== Homo sapiens SAP25 Histone deacetylase complex subunit SAP25 [Q8TEE9] ==

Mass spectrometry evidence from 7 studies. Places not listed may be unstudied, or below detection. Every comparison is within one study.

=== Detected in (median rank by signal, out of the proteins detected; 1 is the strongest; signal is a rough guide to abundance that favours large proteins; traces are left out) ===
- Merkel cell carcinoma xenograft tumor (Homo sapiens with Mus musculus); rank 2800 of 11000 (1 study)
- MelJuSo cells; rank 3800 of 6700 (1 study)

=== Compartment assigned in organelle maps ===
- nucleus; NCI-H2009 cells

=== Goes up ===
- doxycycline-induced EWSR1-FLI1 knockdown vs untreated — human A673 Ewing sarcoma cells with doxycycline-inducible EWSR1-FLI1 shRNA — 2.7× (n=3)
- osteogenic induction for 14 days vs growth medium (day 0), mock control cells — human ASC/TERT1 adipose-derived mesenchymal stem cells carrying an empty vector — quantified only in mock day 14 (n=3)
- doxycycline-induced EWSR1-FLI1 knockdown vs untreated — human CHLA-10 Ewing sarcoma cells with doxycycline-inducible EWSR1-FLI1 shRNA — 3.2× (n=3)
- doxycycline-induced EWSR1-FLI1 knockdown vs untreated — human EW-1 Ewing sarcoma cells with doxycycline-inducible EWSR1-FLI1 shRNA — 2.1× (n=3)
- doxycycline-induced EWSR1-FLI1 knockdown vs untreated — human EW-22 Ewing sarcoma cells with doxycycline-inducible EWSR1-FLI1 shRNA — 1.6× (n=3)
- doxycycline-induced EWSR1-FLI1 knockdown vs untreated — human EW-7 Ewing sarcoma cells with doxycycline-inducible EWSR1-FLI1 shRNA — 2.5× (n=3)
- doxycycline-induced EWSR1-FLI1 knockdown vs untreated — human RD-ES Ewing sarcoma cells with doxycycline-inducible EWSR1-FLI1 shRNA — 2.4× (n=3)

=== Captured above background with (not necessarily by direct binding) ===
- Halo-SAP25 1-200 pull-down vs Halo alone — Halo-tag affinity purifications from transiently transfected human 293T cells — quantified only in SAP25 1-200 (n=2)
- Halo-SAP25 del110-119 pull-down vs Halo alone — Halo-tag affinity purifications from transiently transfected human 293T cells — quantified only in SAP25 del110-119 (n=3)
- Halo-SAP25 del21-40 pull-down vs Halo alone — Halo-tag affinity purifications from transiently transfected human 293T cells — quantified only in SAP25 del21-40 (n=3)
- Halo-SAP25 LL149-150AA pull-down vs Halo alone — Halo-tag affinity purifications from transiently transfected human 293T cells — quantified only in SAP25 LL149-150AA (n=3)
- Flag-Tet2CD pull-down vs empty vector pull-down — anti-FLAG pull-downs from human SW480 colon cancer cells — quantified only in SW480 Tet2CD (n=3, technical repeats)
- Flag-Tet2CD pull-down vs empty vector pull-down — anti-FLAG pull-downs from human SW620 colon cancer cells — quantified only in SW620 Tet2CD (n=3, technical repeats)